EGFR interactors pulled down with cetuximab from human CL68 lung adenocarcinoma cells (EGFR Del19/T790M)

CL68 is a human non-small cell lung cancer line whose EGFR carries both an exon 19 deletion and the secondary T790M gatekeeper mutation. T790M makes the receptor resistant to first-generation inhibitors such as gefitinib. EGFR complexes were captured from lysates with the anti-EGFR antibody cetuximab and compared with a non-specific mouse IgG pull-down, so proteins higher with cetuximab are candidate EGFR-associated proteins.

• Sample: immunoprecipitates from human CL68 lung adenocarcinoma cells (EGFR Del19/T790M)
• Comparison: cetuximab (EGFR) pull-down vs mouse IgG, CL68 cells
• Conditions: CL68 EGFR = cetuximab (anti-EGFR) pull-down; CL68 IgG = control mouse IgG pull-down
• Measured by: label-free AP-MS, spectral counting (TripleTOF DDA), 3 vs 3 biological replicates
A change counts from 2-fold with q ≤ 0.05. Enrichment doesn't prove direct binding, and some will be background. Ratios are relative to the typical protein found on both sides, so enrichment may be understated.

Of 899 proteins compared, 28 were enriched.

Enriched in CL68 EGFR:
Gene	Accession	Protein name	Factor
HSP90AB1	P08238	Heat shock protein HSP 90-beta	37-fold
HSPA1A	P0DMV8	Heat shock 70 kDa protein 1A	27-fold
SLC12A2	P55011	Solute carrier family 12 member 2	25-fold
ALDH1A3	P47895	Retinaldehyde dehydrogenase 3	21-fold
PLXNB2	O15031	Plexin-B2	18-fold
CTNND1	O60716	Catenin delta-1	17-fold
EGFR	P00533	Epidermal growth factor receptor	16-fold
TUBB	P07437	Tubulin beta chain	13-fold
HSP90AA1	P07900	Heat shock protein HSP 90-alpha	11-fold

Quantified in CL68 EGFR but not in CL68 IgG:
Gene	Accession	Protein name	Replicates detected
ERRFI1	Q9UJM3	ERBB receptor feedback inhibitor 1	3/3
GRB2	P62993	Growth factor receptor-bound protein 2	3/3
CDC37	Q16543	Hsp90 co-chaperone Cdc37	3/3
PHGDH	O43175	D-3-phosphoglycerate dehydrogenase	3/3
ATP1A1	P05023	Sodium/potassium-transporting ATPase subunit alpha-1	3/3
CTNNA1	P35221	Catenin alpha-1	3/3
EPHA2	P29317	Ephrin type-A receptor 2	3/3
FBXO2	Q9UK22	F-box only protein 2	3/3
IPO9	Q96P70	Importin-9	3/3
DNAJA1	P31689	DnaJ homolog subfamily A member 1	3/3
ATP2A2	P16615	Sarcoplasmic/endoplasmic reticulum calcium ATPase 2	3/3
XPO1	O14980	Exportin-1	3/3
DNAJB11	Q9UBS4	DnaJ homolog subfamily B member 11	3/3
SHC1	P29353	SHC-transforming protein 1	3/3
EHD4	Q9H223	EH domain-containing protein 4	3/3
SLC3A2	P08195	Amino acid transporter heavy chain SLC3A2	3/3
KPNB1	Q14974	Importin subunit beta-1	3/3
S100A6	P06703	Protein S100-A6	3/3
YWHAQ	P27348	14-3-3 protein theta	3/3

Chaperones lead the list: HSP90-beta and HSP90-alpha are strongly enriched and the kinase-specific co-chaperone CDC37 was detected only with cetuximab, in line with mutant EGFR being a client of the HSP90 system. The signalling partners GRB2 and ERRFI1 appear as well, together with adherens-junction proteins (catenin delta-1, catenin alpha-1) and the receptor EPHA2.